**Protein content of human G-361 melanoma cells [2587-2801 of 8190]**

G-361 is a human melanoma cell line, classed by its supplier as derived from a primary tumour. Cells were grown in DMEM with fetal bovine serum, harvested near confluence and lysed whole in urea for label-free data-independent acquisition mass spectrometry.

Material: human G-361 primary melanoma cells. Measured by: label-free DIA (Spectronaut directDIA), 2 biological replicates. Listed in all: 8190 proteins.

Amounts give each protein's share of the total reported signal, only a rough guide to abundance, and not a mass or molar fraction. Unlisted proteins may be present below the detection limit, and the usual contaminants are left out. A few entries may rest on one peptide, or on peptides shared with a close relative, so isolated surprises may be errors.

rank	gene	description	abundance (ppm)
2587	SYMPK	Symplekin	60
2588	MAFF	Transcription factor MafF	60
2589	EARS2	Nondiscriminating glutamyl-tRNA synthetase EARS2, mitochondrial	60
2590	ZC3HC1	Zinc finger C3HC-type protein 1	60
2591	EIF2B5	Translation initiation factor eIF2B subunit epsilon	60
2592	PAG1	Phosphoprotein associated with glycosphingolipid-enriched microdomains 1	60
2593	CPT2	Carnitine O-palmitoyltransferase 2, mitochondrial	60
2594	MRPS14	Small ribosomal subunit protein uS14m	60
2595	SAP30BP	SAP30-binding protein	59
2596	FLOT2	Flotillin-2	59
2597	SERPINB1	Leukocyte elastase inhibitor	59
2598	RHOT2	Mitochondrial Rho GTPase 2	59
2599	WHAMM	WASP homolog-associated protein with actin, membranes and microtubules	59
2600	ELP1	Elongator complex protein 1	59
2601	RPS29	Small ribosomal subunit protein uS14	59
2602	ITGB1	Integrin beta-1	59
2603	CSNK2A2	Casein kinase II subunit alpha'	59
2604	ACADSB	Short/branched chain specific acyl-CoA dehydrogenase, mitochondrial	59
2605	STAMBP	STAM-binding protein	59
2606	STAM2	Signal transducing adapter molecule 2	59
2607	ADISSP	Adipose-secreted signaling protein	59
2608	DERA	Deoxyribose-phosphate aldolase	59
2609	TMCO1	Calcium load-activated calcium channel	59
2610	SNX17	Sorting nexin-17	59
2611	UBE2Q1	Ubiquitin-conjugating enzyme E2 Q1	59
2612	NFKB1	Nuclear factor NF-kappa-B p105 subunit	59
2613	MSH2	DNA mismatch repair protein Msh2	59
2614	CPSF4	Cleavage and polyadenylation specificity factor subunit 4	59
2615	QRICH1	Transcriptional regulator QRICH1	59
2616	CHORDC1	Cysteine and histidine-rich domain-containing protein 1	59
2617	NGDN	Neuroguidin	59
2618	GCLM	Glutamate--cysteine ligase regulatory subunit	59
2619	CTR9	RNA polymerase-associated protein CTR9 homolog	59
2620	CUX1	Homeobox protein cut-like 1	59
2621	CLASP1	CLIP-associating protein 1	58
2622	TBRG4	FAST kinase domain-containing protein 4	58
2623	DHX57	Putative ATP-dependent RNA helicase DHX57	58
2624	NCK2	Cytoplasmic protein NCK2	58
2625	ANKFY1	Rabankyrin-5	58
2626	SLC35E1	Solute carrier family 35 member E1	58
2627	IDE	Insulin-degrading enzyme	58
2628	FLAD1	FAD synthase	58
2629	SNX30	Sorting nexin-30	58
2630	PPP5C	Serine/threonine-protein phosphatase 5	58
2631	NRBP1	Nuclear receptor-binding protein	58
2632	KLC2	Kinesin light chain 2	58
2633	BAIAP2L1	BAR/IMD domain-containing adapter protein 2-like 1	58
2634	NHLRC2	NHL repeat-containing protein 2	58
2635	RANBP3	Ran-binding protein 3	58
2636	PLAA	Phospholipase A-2-activating protein	58
2637	PPP1R9B	Neurabin-2	58
2638	PREB	Guanine nucleotide-exchange factor SEC12	58
2639	LSS	Lanosterol synthase	58
2640	HACL1	2-hydroxyacyl-CoA lyase 1	58
2641	PPP1R10	Serine/threonine-protein phosphatase 1 regulatory subunit 10	58
2642	MRPS21	Small ribosomal subunit protein bS21m	58
2643	NIF3L1	NIF3-like protein 1	58
2644	BCS1L	Mitochondrial chaperone BCS1	58
2645	CMSS1	Protein CMSS1	58
2646	SLC2A1	Solute carrier family 2, facilitated glucose transporter member 1	58
2647	ABI1	Abl interactor 1	58
2648	ZCCHC8	Zinc finger CCHC domain-containing protein 8	58
2649	ADPRS	ADP-ribosylhydrolase ARH3	58
2650	SMNDC1	Survival of motor neuron-related-splicing factor 30	58
2651	NDUFAF7	Protein arginine methyltransferase NDUFAF7, mitochondrial	58
2652	DPF2	Zinc finger protein ubi-d4	58
2653	ACSS2	Acetyl-coenzyme A synthetase, cytoplasmic	58
2654	PAAF1	Proteasomal ATPase-associated factor 1	58
2655	CTBP2	C-terminal-binding protein 2	58
2656	AP1S2	AP-1 complex subunit sigma-2	58
2657	TBC1D23	TBC1 domain family member 23	58
2658	PIK3R1	Phosphatidylinositol 3-kinase regulatory subunit alpha	58
2659	SACM1L	Phosphatidylinositol-3-phosphatase SAC1	58
2660	PEX11B	Peroxisomal membrane protein 11B	58
2661	ACSBG1	Long-chain-fatty-acid--CoA ligase ACSBG1	58
2662	AKR1C2	Aldo-keto reductase family 1 member C2	58
2663	SLIRP	SRA stem-loop-interacting RNA-binding protein, mitochondrial	58
2664	NUDT9	ADP-ribose pyrophosphatase, mitochondrial	57
2665	MRPS16	Small ribosomal subunit protein bS16m	57
2666	PRRC2A	Protein PRRC2A	57
2667	PYGL	Glycogen phosphorylase, liver form	57
2668	RPS19BP1	Active regulator of SIRT1	57
2669	HMG20A	High mobility group protein 20A	57
2670	GTPBP1	GTP-binding protein 1	57
2671	CHMP2B	Charged multivesicular body protein 2b	57
2672	LRRFIP2	Leucine-rich repeat flightless-interacting protein 2	57
2673	MRPS30	Large ribosomal subunit protein mL65	57
2674	PSIP1	PC4 and SFRS1-interacting protein	57
2675	PUS7	Pseudouridylate synthase 7 homolog	57
2676	PRKD3	Serine/threonine-protein kinase D3	57
2677	LITAF	Lipopolysaccharide-induced tumor necrosis factor-alpha factor	57
2678	VKORC1	Vitamin K epoxide reductase complex subunit 1	57
2679	EML3	Echinoderm microtubule-associated protein-like 3	57
2680	CDK4	Cyclin-dependent kinase 4	57
2681	GOLGA3	Golgin subfamily A member 3	57
2682	STIM1	Stromal interaction molecule 1	57
2683	C9orf78	Splicing factor C9orf78	57
2684	ABCB1	ATP-dependent translocase ABCB1	57
2685	TBC1D13	TBC1 domain family member 13	57
2686	TOMM7	Mitochondrial import receptor subunit TOM7 homolog	57
2687	EIF2B3	Translation initiation factor eIF2B subunit gamma	57
2688	CBX5	Chromobox protein homolog 5	57
2689	LYPLAL1	Lysophospholipase-like protein 1	57
2690	NENF	Neudesin	57
2691	YLPM1	YLP motif-containing protein 1	57
2692	THUMPD1	THUMP domain-containing protein 1	57
2693	NUDCD1	NudC domain-containing protein 1	57
2694	RTN3	Reticulon-3	57
2695	PAPSS1	Bifunctional 3'-phosphoadenosine 5'-phosphosulfate synthase 1	57
2696	CELF1	CUGBP Elav-like family member 1	57
2697	MRPL16	Large ribosomal subunit protein uL16m	57
2698	APPL1	DCC-interacting protein 13-alpha	57
2699	TSSC4	U5 small nuclear ribonucleoprotein TSSC4	57
2700	TTYH2	Protein tweety homolog 2	57
2701	GAMT	Guanidinoacetate N-methyltransferase	57
2702	SMC4	Structural maintenance of chromosomes protein 4	57
2703	MT-CYB	Cytochrome b	57
2704	ABI2	Abl interactor 2	56
2705	TEX10	Testis-expressed protein 10	56
2706	CUL4A	Cullin-4A	56
2707	PGM2L1	Glucose 1,6-bisphosphate synthase	56
2708	POLR2L	DNA-directed RNA polymerases I, II, and III subunit RPABC5	56
2709	PITRM1	Presequence protease, mitochondrial	56
2710	PAXX	Protein PAXX	56
2711	ARHGAP17	Rho GTPase-activating protein 17	56
2712	YIPF3	Protein YIPF3	56
2713	SOX10	Transcription factor SOX-10	56
2714	VPS25	Vacuolar protein-sorting-associated protein 25	56
2715	THYN1	Thymocyte nuclear protein 1	56
2716	HYPK	Huntingtin-interacting protein K	56
2717	MICB	MHC class I polypeptide-related sequence B	56
2718	ITSN2	Intersectin-2	56
2719	LRP1	Prolow-density lipoprotein receptor-related protein 1	56
2720	TBL1XR1	F-box-like/WD repeat-containing protein TBL1XR1	56
2721	MAPRE2	Microtubule-associated protein RP/EB family member 2	56
2722	AKAP9	A-kinase anchor protein 9	56
2723	BABAM1	BRISC and BRCA1-A complex member 1	56
2724	ADO	2-aminoethanethiol dioxygenase	56
2725	NUP58	Nucleoporin p58/p45	56
2726	SCAMP2	Secretory carrier-associated membrane protein 2	56
2727	CDC73	Parafibromin	56
2728	ATPAF1	ATP synthase mitochondrial F1 complex assembly factor 1	56
2729	USP8	Ubiquitin carboxyl-terminal hydrolase 8	56
2730	C19orf53	Leydig cell tumor 10 kDa protein homolog	56
2731	FAM114A2	Protein FAM114A2	56
2732	APBB1	Amyloid beta precursor protein binding family B member 1	56
2733	CWF19L1	CWF19-like protein 1	56
2734	FMR1	Fragile X messenger ribonucleoprotein 1	56
2735	MFN2	Mitofusin-2	56
2736	HMGB2	High mobility group protein B2	55
2737	RABGGTA	Geranylgeranyl transferase type-2 subunit alpha	55
2738	PER1	Period circadian protein homolog 1	55
2739	KIF2A	Kinesin-like protein KIF2A	55
2740	WNK1	Serine/threonine-protein kinase WNK1	55
2741	OSGEPL1	tRNA N6-adenosine threonylcarbamoyltransferase, mitochondrial	55
2742	PRPF3	U4/U6 small nuclear ribonucleoprotein Prp3	55
2743	EXOSC9	Exosome complex component RRP45	55
2744	NEU1	Sialidase-1	55
2745	MVB12A	Multivesicular body subunit 12A	55
2746	KANK1	KN motif and ankyrin repeat domain-containing protein 1	55
2747	TMEM87B	Transmembrane protein 87B	55
2748	COG8	Conserved oligomeric Golgi complex subunit 8	55
2749	GEMIN5	Gem-associated protein 5	55
2750	TNKS1BP1	182 kDa tankyrase-1-binding protein	55
2751	PRAF2	PRA1 family protein 2	55
2752	RBM12B	RNA-binding protein 12B	55
2753	GALNT1	Polypeptide N-acetylgalactosaminyltransferase 1	55
2754	CHTOP	Chromatin target of PRMT1 protein	54
2755	MEIOC	Meiosis-specific coiled-coil domain-containing protein MEIOC	54
2756	MAP2K6	Dual specificity mitogen-activated protein kinase kinase 6	54
2757	TOMM5	Mitochondrial import receptor subunit TOM5 homolog	54
2758	PYCARD	Apoptosis-associated speck-like protein containing a CARD	54
2759	PPOX	Protoporphyrinogen oxidase	54
2760	RHOQ	Rho-related GTP-binding protein RhoQ	54
2761	FBXO22	F-box only protein 22	54
2762	CRAT	Carnitine O-acetyltransferase	54
2763	SLC17A5	Sialin	54
2764	CYBRD1	Plasma membrane ascorbate-dependent reductase CYBRD1	54
2765	THOC6	THO complex subunit 6	54
2766	RBBP7	Histone-binding protein RBBP7	54
2767	PDCD4	Programmed cell death protein 4	54
2768	GBE1	1,4-alpha-glucan-branching enzyme	54
2769	NUDT2	Bis(5'-nucleosyl)-tetraphosphatase [asymmetrical]	54
2770	PLA2G4A	Cytosolic phospholipase A2	54
2771	LANCL2	LanC-like protein 2	54
2772	MANSC4	MANSC domain-containing protein 4	54
2773	MACF1	Microtubule-actin cross-linking factor 1, isoforms 1/2/3/4/5	54
2774	COL6A2	Collagen alpha-2(VI) chain	54
2775	TSR1	Pre-rRNA-processing protein TSR1 homolog	54
2776	WDR46	WD repeat-containing protein 46	54
2777	PAPOLA	Poly(A) polymerase alpha	54
2778	SEPTIN8	Septin-8	54
2779	SAAL1	Protein SAAL1	54
2780	MAGEA4	Melanoma-associated antigen 4	54
2781	SLTM	SAFB-like transcription modulator	54
2782	SNTB2	Beta-2-syntrophin	53
2783	WIPI2	WD repeat domain phosphoinositide-interacting protein 2	53
2784	SIRPA	Tyrosine-protein phosphatase non-receptor type substrate 1	53
2785	DNAJB6	DnaJ homolog subfamily B member 6	53
2786	NCAPH	Condensin complex subunit 2	53
2787	EPHA2	Ephrin type-A receptor 2	53
2788	PCYOX1	Prenylcysteine oxidase 1	53
2789	COX20	Cytochrome c oxidase assembly protein COX20, mitochondrial	53
2790	LRRC57	Leucine-rich repeat-containing protein 57	53
2791	MYO1B	Unconventional myosin-Ib	53
2792	DBT	Lipoamide acyltransferase component of branched-chain alpha-keto acid dehydrogenase complex, mitochondrial	53
2793	PPP6C	Serine/threonine-protein phosphatase 6 catalytic subunit	53
2794	MYEF2	Myelin expression factor 2	53
2795	CRIPT	Cysteine-rich PDZ-binding protein	53
2796	DNAJB2	DnaJ homolog subfamily B member 2	53
2797	CMTR1	Cap-specific mRNA (nucleoside-2'-O-)-methyltransferase 1	53
2798	FCRLA	Fc receptor-like A	53
2799	PRPSAP2	Phosphoribosyl pyrophosphate synthase-associated protein 2	53
2800	MRPS25	Small ribosomal subunit protein mS25	53
2801	SENP3	Sentrin-specific protease 3	53